# PF3D7_1251800 – Uncharacterized protein, Plasmodium falciparum

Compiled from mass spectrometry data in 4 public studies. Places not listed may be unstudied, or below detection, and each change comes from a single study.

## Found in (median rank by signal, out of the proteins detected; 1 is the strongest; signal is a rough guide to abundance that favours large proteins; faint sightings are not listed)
• gametocytes; no. 2500 of 4300 (1 study)
• cultured cells; no. 2400 of 3500 (1 study)
• asexual blood stage (Plasmodium falciparum with Homo sapiens); no. 3900 of 5900 (1 study)

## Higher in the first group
• Plasmodium falciparum parasites in cultured human red blood cells, whole cell lysate | GID2 knockout vs wild type | 1.7× (n=5)

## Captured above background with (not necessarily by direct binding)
• GFP-trap pull-downs from nuclear extract of mixed-stage asexual Plasmodium falciparum 3D7 parasites | BDP1-GFP pull-down vs control beads | 3.1× (n=4)
• GFP-trap pull-downs from nuclear extract of mixed-stage asexual Plasmodium falciparum 3D7 parasites | TAF1/BDP5-GFP pull-down vs control beads | 13× (n=4)